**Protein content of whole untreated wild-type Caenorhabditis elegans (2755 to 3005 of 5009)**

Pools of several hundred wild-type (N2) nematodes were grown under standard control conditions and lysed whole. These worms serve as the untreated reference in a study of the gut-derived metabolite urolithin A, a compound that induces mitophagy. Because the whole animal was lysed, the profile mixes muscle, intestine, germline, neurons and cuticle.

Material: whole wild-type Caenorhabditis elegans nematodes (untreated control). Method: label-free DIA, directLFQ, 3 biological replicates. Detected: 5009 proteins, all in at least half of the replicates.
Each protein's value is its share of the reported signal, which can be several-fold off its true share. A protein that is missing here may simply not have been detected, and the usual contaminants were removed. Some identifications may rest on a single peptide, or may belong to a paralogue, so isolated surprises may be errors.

| Rank | Gene | Name | Abundance (ppm) | Seen in |
| --- | --- | --- | --- | --- |
| 2755 | sel-11 | E3 ubiquitin-protein ligase hrd-1 | 14 | 3/3 |
| 2756 | clec-41 | Cubilin | 14 | 3/3 |
| 2757 | tat-5 | Probable phospholipid-transporting ATPase tat-5 | 14 | 3/3 |
| 2758 | cyp-29a2 | Cytochrome P450 | 14 | 3/3 |
| 2759 | C16E9.1 | VWFA domain-containing protein | 14 | 3/3 |
| 2760 | CELE_F59A2.5 | L antigen family member 3 | 14 | 3/3 |
| 2761 | F21D5.5 | Uncharacterized protein F21D5.5 | 14 | 3/3 |
| 2762 | C53D6.7 | Galectin | 14 | 3/3 |
| 2763 | serp-1.2 | Stress-associated endoplasmic reticulum protein | 14 | 3/3 |
| 2764 | CELE_ZK742.4 | NADH:flavin oxidoreductase/NADH oxidase N-terminal domain-containing protein | 14 | 3/3 |
| 2765 | CELE_F37C4.6 | Pyridine nucleotide-disulfide oxidoreductase domain-containing protein 2 | 14 | 3/3 |
| 2766 | spp-7 | Saposin B-type domain-containing protein | 14 | 2/3 |
| 2767 | twk-47 | Potassium channel domain-containing protein | 14 | 3/3 |
| 2768 | CELE_T24C12.3 | Carbohydrate kinase PfkB domain-containing protein | 14 | 3/3 |
| 2769 | CELE_T23H2.3 | Transcription termination factor 2 | 14 | 3/3 |
| 2770 | CELE_Y39G10AR.9 | WD_REPEATS_REGION domain-containing protein | 14 | 3/3 |
| 2771 | CELE_F58A6.1 | Delta(3,5)-Delta(2,4)-dienoyl-CoA isomerase, mitochondrial | 14 | 3/3 |
| 2772 | lmtr-2 | Ragulator complex protein LAMTOR2 homolog | 14 | 3/3 |
| 2773 | yif-1 | Protein YIF1 | 14 | 3/3 |
| 2774 | ddo-1/ddo-2 | D-aspartate oxidase 1 | 14 | 3/3 |
| 2775 | mon-2 | Monensin-resistant homolog 2 | 13 | 3/3 |
| 2776 | tnt-3 | TropoNin T | 13 | 3/3 |
| 2777 | C49A1.10 | MARVEL domain-containing protein | 13 | 3/3 |
| 2778 | ndx-9 | NAD-capped RNA hydrolase ndx-9 | 13 | 3/3 |
| 2779 | CELE_W06B4.1 | Lipase_3 domain-containing protein | 13 | 3/3 |
| 2780 | swsn-2.2 | SWI/SNF chromatin-remodeling accessory subunit 2 | 13 | 3/3 |
| 2781 | alkb-8 | Fe2OG dioxygenase domain-containing protein | 13 | 3/3 |
| 2782 | usp-48 | Ubiquitin carboxyl-terminal hydrolase usp-48 | 13 | 3/3 |
| 2783 | otub-3 | OTU domain-containing protein | 13 | 3/3 |
| 2784 | Y45G12B.2 | Zinc finger protein-like 1 homolog | 13 | 3/3 |
| 2785 | dhfr-1 | Putative dihydrofolate reductase | 13 | 3/3 |
| 2786 | cchl-1 | Probable holocytochrome-c-type synthase | 13 | 3/3 |
| 2787 | CELE_F54E12.2 | Transcription termination factor 2 | 13 | 3/3 |
| 2788 | pri-1 | DNA primase small subunit | 13 | 3/3 |
| 2789 | grl-16 | Ground-like domain-containing protein | 13 | 3/3 |
| 2790 | smrd-1 | SWI/SNF-related matrix-associated actin-dependent regulator of chromatin subfamily A containing DEAD/H box 1 homolog | 13 | 3/3 |
| 2791 | ugt-29 | glucuronosyltransferase | 13 | 3/3 |
| 2792 | pgp-3 | Multidrug resistance protein pgp-3 | 13 | 3/3 |
| 2793 | pho-14 | Histidine acid phosphatase | 13 | 3/3 |
| 2794 | arl-5 | ADP-ribosylation factor-like protein 5 | 13 | 2/3 |
| 2795 | ncap-1 | NECAP PHear domain-containing protein | 13 | 3/3 |
| 2796 | CELE_R09F10.8 | DOMON domain-containing protein | 13 | 3/3 |
| 2797 | mex-3 | K Homology domain-containing protein | 13 | 3/3 |
| 2798 | wapl-1 | Wings apart-like protein homolog 1 | 13 | 3/3 |
| 2799 | paqr-1 | Progestin and adipoQ receptor-like protein 1 | 13 | 3/3 |
| 2800 | prpf-4 | Serine/threonine-protein kinase PRP4 homolog | 13 | 3/3 |
| 2801 | CELE_T26E3.4 | RWD domain-containing protein | 13 | 3/3 |
| 2802 | CELE_Y55F3BR.1 | ATP-dependent RNA helicase DDX1 | 13 | 3/3 |
| 2803 | CELE_Y48A6C.4 | Pre-rRNA-processing protein Ipi1 N-terminal domain-containing protein | 13 | 3/3 |
| 2804 | cpi-1 | Cystatin cpi-1 | 13 | 3/3 |
| 2805 | CELE_Y53F4B.18 | Amidase domain-containing protein | 13 | 3/3 |
| 2806 | sec-5 | Exocyst complex component 2 | 13 | 3/3 |
| 2807 | C50F4.16 | Uridine diphosphate glucose pyrophosphatase NUDT14 | 13 | 3/3 |
| 2808 | famh-136 | FAM161 homolog famh-136 | 13 | 3/3 |
| 2809 | nmy-3 | Myosin motor domain-containing protein | 13 | 3/3 |
| 2810 | nsph-2 | Nematode Specific Peptide family | 13 | 3/3 |
| 2811 | elo-2 | Long chain fatty acid elongase 2 | 13 | 3/3 |
| 2812 | CELE_ZC13.1 | RING-type domain-containing protein | 13 | 3/3 |
| 2813 | itr-1 | Inositol 1,4,5-trisphosphate receptor itr-1 | 13 | 3/3 |
| 2814 | coa-5 | Cytochrome c oxidase assembly factor 5 | 13 | 3/3 |
| 2815 | col-73 | Nematode cuticle collagen N-terminal domain-containing protein | 13 | 3/3 |
| 2816 | C33F10.14 | Protein HTATIP2 | 13 | 3/3 |
| 2817 | pud-2.1 | Up-regulated in Daf-2 domain-containing protein | 13 | 3/3 |
| 2818 | CELE_Y71H2B.2 | Phosphorylated adapter RNA export protein | 13 | 3/3 |
| 2819 | CELE_Y38H6C.16 | EXPERA domain-containing protein | 13 | 3/3 |
| 2820 | C51E3.6 | Solute carrier family 23 member 2 | 13 | 3/3 |
| 2821 | tyms-1 | Thymidylate synthase | 13 | 3/3 |
| 2822 | fahd-1 | Oxaloacetate tautomerase fahd-1, mitochondrial | 13 | 3/3 |
| 2823 | acl-14 | Phospholipid/glycerol acyltransferase domain-containing protein | 13 | 3/3 |
| 2824 | lin-61 | Protein lin-61 | 13 | 3/3 |
| 2825 | mmab-1 | Corrinoid adenosyltransferase MMAB | 13 | 3/3 |
| 2826 | tag-353 | Ubiquitin-like domain-containing protein | 13 | 3/3 |
| 2827 | flor-1 | Protein kinase domain-containing protein | 13 | 3/3 |
| 2828 | ndus-8 | Probable NADH dehydrogenase [ubiquinone] iron-sulfur protein 8, mitochondrial | 13 | 3/3 |
| 2829 | dnj-23 | J domain-containing protein | 13 | 3/3 |
| 2830 | CELE_F58B4.5 | CHK kinase-like domain-containing protein | 13 | 3/3 |
| 2831 | pir-1 | RNA/RNP complex-1-interacting phosphatase homolog | 13 | 3/3 |
| 2832 | inx-17/inx-8 | Innexin-17 | 13 | 3/3 |
| 2833 | C24A3.2 | Neuropeptide-like peptide 36 | 13 | 3/3 |
| 2834 | nas-7 | Zinc metalloproteinase nas-7 | 13 | 3/3 |
| 2835 | C33F10.12 | Phosphate carrier protein, mitochondrial | 13 | 3/3 |
| 2836 | gpa-16 | Guanine nucleotide-binding protein alpha-16 subunit | 13 | 3/3 |
| 2837 | F44G4.1 | Brix domain-containing protein F44G4.1 | 13 | 3/3 |
| 2838 | C23G10.2 | RutC family protein C23G10.2 | 13 | 3/3 |
| 2839 | CELE_F45F2.10 | ANK_REP_REGION domain-containing protein | 13 | 3/3 |
| 2840 | C25H3.14 | Acyl-coenzyme A thioesterase 13 | 13 | 3/3 |
| 2841 | nhx-2 | Na(+)/H(+) exchanger protein 2 | 13 | 3/3 |
| 2842 | ckc-1 | ethanolamine kinase | 13 | 3/3 |
| 2843 | CELE_D1086.6 | DUF19 domain-containing protein | 13 | 3/3 |
| 2844 | aakb-2 | Association with the SNF1 complex (ASC) domain-containing protein | 13 | 3/3 |
| 2845 | txt-6 | Transcellular chaperone signaling (X)cross tissue | 13 | 3/3 |
| 2846 | dhs-1 | Retinol dehydrogenase 12-like | 13 | 3/3 |
| 2847 | mfn-1 | Mitoferrin | 13 | 3/3 |
| 2848 | ppk-1 | PIPK domain-containing protein | 13 | 3/3 |
| 2849 | nkcc-1 | Solute carrier family 12 member 1 | 12 | 3/3 |
| 2850 | CELE_F28D9.4 | Transmembrane protein 242 | 12 | 3/3 |
| 2851 | C08B6.8 | Probable oligoribonuclease | 12 | 3/3 |
| 2852 | CELE_T10F2.5 | Trafficking protein particle complex subunit 2-like protein | 12 | 3/3 |
| 2853 | gpcp-2 | Putative glycerophosphocholine phosphodiesterase GPCPD1 homolog 2 | 12 | 3/3 |
| 2854 | ndab-2 | Acyl carrier protein | 12 | 3/3 |
| 2855 | mrpl-38 | Large ribosomal subunit protein mL38 | 12 | 3/3 |
| 2856 | sod-2 | Superoxide dismutase [Mn] 1, mitochondrial | 12 | 3/3 |
| 2857 | prx-6 | Peroxisomal ATPase PEX1 | 12 | 3/3 |
| 2858 | vha-9 | Probable V-type proton ATPase subunit F | 12 | 3/3 |
| 2859 | nmrk-1 | Molybdopterin synthase catalytic subunit | 12 | 3/3 |
| 2860 | nep-2/scc-3 | Neprilysin-2 | 12 | 3/3 |
| 2861 | CELE_F26A3.1 | Lipid droplet-associated hydrolase | 12 | 3/3 |
| 2862 | gtf-2h4 | General transcription factor IIH subunit 4 | 12 | 3/3 |
| 2863 | papl-1 | Purple acid phosphatase | 12 | 3/3 |
| 2864 | rsp-7 | Probable splicing factor, arginine/serine-rich 7 | 12 | 3/3 |
| 2865 | clp-4 | Calpain clp-4 | 12 | 3/3 |
| 2866 | slc-30a5 | Proton-coupled zinc antiporter SLC30A5 | 12 | 3/3 |
| 2867 | hsp-25 | SHSP domain-containing protein | 12 | 3/3 |
| 2868 | CELE_Y87G2A.13 | Lysosomal cobalamin transporter | 12 | 3/3 |
| 2869 | fmi-1 | Cadherin EGF LAG seven-pass G-type receptor fmi-1 | 12 | 3/3 |
| 2870 | tgs-1 | Trimethylguanosine synthase | 12 | 3/3 |
| 2871 | B0261.7 | Zf-tcix domain-containing protein | 12 | 3/3 |
| 2872 | cpna-1 | Copine family protein 1 | 12 | 3/3 |
| 2873 | abhd-3.2 | Protein abhd-3.2 | 12 | 3/3 |
| 2874 | mau-2 | Maternal uncoordinated protein 2 | 12 | 3/3 |
| 2875 | CELE_T01D3.6 | IgGFc-binding protein-like | 12 | 3/3 |
| 2876 | CELE_Y47D9A.1 | Nucleotidyl transferase domain-containing protein | 12 | 3/3 |
| 2877 | unc-23 | BAG domain-containing protein | 12 | 3/3 |
| 2878 | mrpl-21 | Large ribosomal subunit protein bL21m | 12 | 3/3 |
| 2879 | set-30 | MYND-type domain-containing protein | 12 | 3/3 |
| 2880 | str-177 | Serpentine receptor class r-10 | 12 | 3/3 |
| 2881 | CELE_F40A3.2 | EGF-like domain-containing protein | 12 | 3/3 |
| 2882 | CELE_R06C1.4 | RRM domain-containing protein | 12 | 3/3 |
| 2883 | ver-3 | Tyrosine-protein kinase receptor ver-3 | 12 | 3/3 |
| 2884 | ate-1 | Arginyl-tRNA--protein transferase 1 | 12 | 3/3 |
| 2885 | marg-1 | Pharyngeal MARGginal cell marker | 12 | 3/3 |
| 2886 | gstk-1 | Glutathione S-transferase kappa 1 | 12 | 3/3 |
| 2887 | sto-1 | Stomatin-1 | 12 | 3/3 |
| 2888 | chdh-1 | Glucose-methanol-choline oxidoreductase N-terminal domain-containing protein | 12 | 3/3 |
| 2889 | smc-5 | Structural maintenance of chromosomes protein 5 | 12 | 3/3 |
| 2890 | ZK688.5 | Uncharacterized protein ZK688.5 | 12 | 3/3 |
| 2891 | spcs-1 | Signal peptidase complex subunit 1 | 12 | 3/3 |
| 2892 | col-184 | Nematode cuticle collagen N-terminal domain-containing protein | 12 | 3/3 |
| 2893 | CELE_D2005.4 | TPR_REGION domain-containing protein | 12 | 3/3 |
| 2894 | grsp-3 | Glycine Rich Secreted Protein | 12 | 3/3 |
| 2895 | CELE_F53B6.4 | Major sperm protein | 12 | 3/3 |
| 2896 | gad-3 | Probable aldehyde oxidase gad-3 | 12 | 3/3 |
| 2897 | CELE_Y53C12A.10 | tRNA-uridine aminocarboxypropyltransferase 1 | 12 | 3/3 |
| 2898 | snfc-5 | SWI/SNF Subunit INI1 DNA binding domain-containing protein | 12 | 3/3 |
| 2899 | CELE_W04B5.3 | Galectin | 12 | 3/3 |
| 2900 | hrpc-1 | RRM domain-containing protein | 12 | 3/3 |
| 2901 | CELE_Y25C1A.7 | Yip1 domain-containing protein | 12 | 3/3 |
| 2902 | ncx-1 | Calx-beta domain-containing protein | 12 | 3/3 |
| 2903 | jmjc-1 | Bifunctional lysine-specific demethylase and histidyl-hydroxylase NO66 | 12 | 3/3 |
| 2904 | tag-322 | Uncharacterized protein | 12 | 3/3 |
| 2905 | pad-1 | Protein pad-1 | 12 | 3/3 |
| 2906 | vps-18 | Vacuolar protein sorting-associated protein 18 homolog | 12 | 3/3 |
| 2907 | srlf-31 | SXP/RAL-2 family protein Ani s 5-like cation-binding domain-containing protein | 12 | 3/3 |
| 2908 | CELE_R144.11 | DUF5683 domain-containing protein | 12 | 3/3 |
| 2909 | CELE_W05H7.1 | Uncharacterized protein | 12 | 3/3 |
| 2910 | hum-8 | Myosin motor domain-containing protein | 12 | 3/3 |
| 2911 | CELE_Y48G9A.9 | Protein-tyrosine phosphatase | 12 | 3/3 |
| 2912 | rsd-2 | RSD-2 domain-containing protein | 12 | 3/3 |
| 2913 | ZK1320.3 | Uncharacterized protein ZK1320.3 | 12 | 3/3 |
| 2914 | C39H7.4 | MARVEL domain-containing protein | 12 | 3/3 |
| 2915 | pmp-4 | ABC transporter domain-containing protein | 11 | 3/3 |
| 2916 | fmo-1 | Flavin-containing monooxygenase | 11 | 3/3 |
| 2917 | lys-7 | Lysozyme-like protein 7 | 11 | 3/3 |
| 2918 | CELE_R12C12.5 | Charged multivesicular body protein 4b | 11 | 3/3 |
| 2919 | htp-1 | HORMA domain-containing protein | 11 | 3/3 |
| 2920 | chch-3 | MICOS complex subunit MIC19 | 11 | 3/3 |
| 2921 | wdr-5.1 | WD repeat-containing protein wdr-5.1 | 11 | 3/3 |
| 2922 | lgc-55 | Ligand-Gated ion Channel | 11 | 3/3 |
| 2923 | serr-1 | Serine racemase | 11 | 3/3 |
| 2924 | esyt-2 | C2 domain-containing protein | 11 | 3/3 |
| 2925 | CELE_Y105E8A.2 | Endoplasmic reticulum lectin 1 | 11 | 3/3 |
| 2926 | ZK353.9 | PITH domain-containing protein ZK353.9 | 11 | 3/3 |
| 2927 | tank-1 | Poly [ADP-ribose] polymerase tankyrase | 11 | 3/3 |
| 2928 | mel-28 | Protein mel-28 | 11 | 3/3 |
| 2929 | chdp-1 | Calponin homology domain-containing protein | 11 | 3/3 |
| 2930 | stdh-1 | Putative steroid dehydrogenase 1 | 11 | 3/3 |
| 2931 | C01A2.4 | Charged multivesicular body protein 2b | 11 | 3/3 |
| 2932 | asp-12 | Peptidase A1 domain-containing protein | 11 | 3/3 |
| 2933 | C01B9.1 | DUF38 domain-containing protein | 11 | 2/3 |
| 2934 | ppk-2 | 1-phosphatidylinositol-5-phosphate 4-kinase | 11 | 3/3 |
| 2935 | ugt-39 | glucuronosyltransferase | 11 | 3/3 |
| 2936 | CELE_F22G12.4 | ANK_REP_REGION domain-containing protein | 11 | 3/3 |
| 2937 | riok-1 | Serine/threonine-protein kinase RIO1 | 11 | 3/3 |
| 2938 | CELE_Y41C4A.9 | Digestive organ expansion factor homolog | 11 | 3/3 |
| 2939 | CELE_R05H5.3 | protein-disulfide reductase | 11 | 3/3 |
| 2940 | fbxa-73 | F-box domain-containing protein | 11 | 3/3 |
| 2941 | enu-3.2 | ENhancer of Uncoordination | 11 | 3/3 |
| 2942 | drr-1 | MARVEL domain-containing protein | 11 | 3/3 |
| 2943 | C15H9.4 | Transmembrane and coiled-coil domains protein 2 | 11 | 3/3 |
| 2944 | sna-3 | NADAR domain-containing protein | 11 | 3/3 |
| 2945 | lntl-1 | LIN-24 (Twenty-four) Like | 11 | 3/3 |
| 2946 | CELE_F13A7.1 | Major sperm protein | 11 | 3/3 |
| 2947 | CELE_F21C10.10 | 3-hydroxyacyl-CoA dehydrogenase NAD binding domain-containing protein | 11 | 3/3 |
| 2948 | msp-77 | Major sperm protein 77/79 | 11 | 3/3 |
| 2949 | F54F2.9 | Uncharacterized protein F54F2.9 | 11 | 3/3 |
| 2950 | elo-3 | Putative fatty acid elongase 3 | 11 | 3/3 |
| 2951 | pdxk-1 | Putative pyridoxal kinase | 11 | 3/3 |
| 2952 | CELE_K11H12.4 | CUB_2 domain-containing protein | 11 | 3/3 |
| 2953 | CELE_K02G10.15 | Neuropeptide-Like Protein | 11 | 2/3 |
| 2954 | snu-66 | SNU (Yeast Small NUclear ribonucleoprotein associated) homolog | 11 | 3/3 |
| 2955 | cyn-9 | Peptidyl-prolyl cis-trans isomerase 9 | 11 | 3/3 |
| 2956 | ttr-41 | Transthyretin-like family protein | 11 | 3/3 |
| 2957 | W09C3.4 | Probable DNA-directed RNA polymerase III subunit RPC6 | 11 | 3/3 |
| 2958 | C55A6.4 | DeHydrogenases, Short chain | 11 | 3/3 |
| 2959 | mtk-1 | Protein kinase domain-containing protein | 11 | 3/3 |
| 2960 | cdgs-1 | Phosphatidate cytidylyltransferase | 11 | 3/3 |
| 2961 | gpx-5 | Glutathione peroxidase | 11 | 3/3 |
| 2962 | CELE_F45H10.2 | Cytochrome b-c1 complex subunit 8 | 11 | 3/3 |
| 2963 | ythc-2 | Probable ATP-dependent RNA helicase spindle-E | 11 | 3/3 |
| 2964 | gana-1 | Alpha-galactosidase | 11 | 3/3 |
| 2965 | R12E2.11 | Orotate phosphoribosyltransferase | 11 | 3/3 |
| 2966 | B0272.4 | Uncharacterized protein B0272.4 | 11 | 3/3 |
| 2967 | CELE_F35E12.10 | CUB-like domain-containing protein | 11 | 3/3 |
| 2968 | snrp-40.1 | U5 small nuclear ribonucleoprotein 40 kDa protein | 11 | 3/3 |
| 2969 | ubc-3 | UBC core domain-containing protein | 11 | 3/3 |
| 2970 | C10B5.3 | Uncharacterized protein | 11 | 3/3 |
| 2971 | CELE_W03G1.5 | PB1 domain-containing protein | 11 | 3/3 |
| 2972 | CELE_F41B4.1 | ZM domain-containing protein | 11 | 3/3 |
| 2973 | gad-1 | Gastrulation defective protein 1 | 11 | 3/3 |
| 2974 | CELE_T04B8.5 | Solute carrier family 12 member 9 | 11 | 3/3 |
| 2975 | smgl-1 | Neuroblastoma-amplified sequence | 11 | 3/3 |
| 2976 | mec-17 | Alpha-tubulin N-acetyltransferase 1 | 11 | 3/3 |
| 2977 | zyx-1 | Zyxin | 11 | 3/3 |
| 2978 | unc-1 | Protein unc-1 | 11 | 3/3 |
| 2979 | nsun-5 | 26S rRNA (cytosine-C(5))-methyltransferase nsun-5 | 11 | 3/3 |
| 2980 | nep-5 | NEPrilysin metallopeptidase family | 11 | 3/3 |
| 2981 | CELE_T20F5.6 | RING-type domain-containing protein | 11 | 3/3 |
| 2982 | cogc-3 | Conserved oligomeric Golgi complex subunit 3 | 11 | 3/3 |
| 2983 | tpa-1 | Protein kinase C-like 1 | 11 | 3/3 |
| 2984 | sec-6 | Exocyst complex component 3 | 11 | 3/3 |
| 2985 | ZK632.12 | Uncharacterized protein ZK632.12 | 11 | 3/3 |
| 2986 | zmp-4 | Peptidase metallopeptidase domain-containing protein | 11 | 3/3 |
| 2987 | fbxa-141 | DUF38 domain-containing protein | 11 | 3/3 |
| 2988 | Y39B6A.34 | COA8 family protein Y39B6A.34, mitochondrial | 11 | 3/3 |
| 2989 | phat-3 | ShKT domain-containing protein | 11 | 3/3 |
| 2990 | cyp-33c12 | CYtochrome P450 family | 11 | 3/3 |
| 2991 | CELE_T20G5.9 | Partner of Y14 and mago | 11 | 3/3 |
| 2992 | C53H9.3 | 30S ribosomal protein S18 | 11 | 3/3 |
| 2993 | glna-2 | Putative glutaminase 2 | 11 | 3/3 |
| 2994 | noa-1 | G domain-containing protein | 11 | 3/3 |
| 2995 | lact-3 | Beta-lactamase-related domain-containing protein | 11 | 3/3 |
| 2996 | sec-16a.2 | Protein transport protein sec16 | 11 | 3/3 |
| 2997 | trpp-8 | Trafficking protein particle complex subunit 8 | 11 | 3/3 |
| 2998 | cku-80 | ATP-dependent DNA helicase II subunit 2 | 11 | 3/3 |
| 2999 | Y75B8A.31 | FAM172 family protein homolog Y75B8A.31 | 11 | 3/3 |
| 3000 | C16C10.4 | Probable histone deacetylase complex subunit SAP18 | 11 | 3/3 |
| 3001 | vps-22 | Vacuolar-sorting protein SNF8 | 11 | 3/3 |
| 3002 | henn-1 | Small RNA 2'-O-methyltransferase | 11 | 3/3 |
| 3003 | cdl-1 | Histone RNA hairpin-binding protein | 11 | 3/3 |
| 3004 | tut-1 | Cytoplasmic tRNA 2-thiolation protein 1 | 11 | 3/3 |
| 3005 | luc-7L | LUC7-related splicing factor homolog | 11 | 3/3 |